## RPS28B Small ribosomal subunit protein eS28B in Saccharomyces cerevisiae

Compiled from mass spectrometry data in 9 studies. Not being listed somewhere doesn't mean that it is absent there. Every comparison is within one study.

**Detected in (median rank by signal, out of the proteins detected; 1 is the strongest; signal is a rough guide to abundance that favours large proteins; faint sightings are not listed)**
• yeast bread (Triticum aestivum with Saccharomyces cerevisiae)  #580 of 1400 (1 study)

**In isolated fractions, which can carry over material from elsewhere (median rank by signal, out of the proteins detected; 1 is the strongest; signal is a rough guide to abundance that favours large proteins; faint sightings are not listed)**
• cultured cells, 24,000 g pellet  #86 of 3400 (1 study)
• cultured cells, 1,000 g pellet  #96 of 3900 (1 study)
• cultured cells, 78,000 g pellet  #83 of 2800 (1 study)
• cultured cells, 12,000 g pellet  #97 of 3600 (1 study)
• cultured cells, 6,000 g pellet  #120 of 4000 (1 study)
• cultured cells, cytosol  #110 of 2600 (1 study)
• cultured cells, 3,000 g pellet  #160 of 3900 (1 study)
• cultured cells, crude membranes  #190 of 3500 (1 study)
• cultured cells, chromatin  #900 of 4000 (1 study)

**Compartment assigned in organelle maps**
• ribosome  yeast cells

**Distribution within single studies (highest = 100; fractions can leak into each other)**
• fractions of cultured cells: crude membranes 100, whole 61, ER membranes, Rtn1 immunoisolation 20, carbonate-washed membranes 13
• fractions of cultured cells: 100 kDa filter retentate 100, 50 kDa filter retentate 8, 30 kDa filter retentate 4
• fractions of cultured cells: 78,000 g pellet 100, 24,000 g pellet 52, cytosol 47, 1,000 g pellet 40, down to 3,000 g pellet 20

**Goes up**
• chromatin fraction of alpha-factor G1-arrested Saccharomyces cerevisiae cells | Zeocin vs untreated, in wild-type cells | 1.4-fold (n=3)

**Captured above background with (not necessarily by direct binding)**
• TAP pull-downs from Saccharomyces cerevisiae BY4741 cells grown in YPD | Prp43-TAP pull-down vs untagged control pull-down | 24-fold (n=4)

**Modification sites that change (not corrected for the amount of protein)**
• S3 phosphorylation (P0C0X0): Saccharomyces cerevisiae wild-type cells grown in synthetic dextrose complete medium | nitrogen starvation vs exponential growth, wild type | 2.2-fold higher (n=6)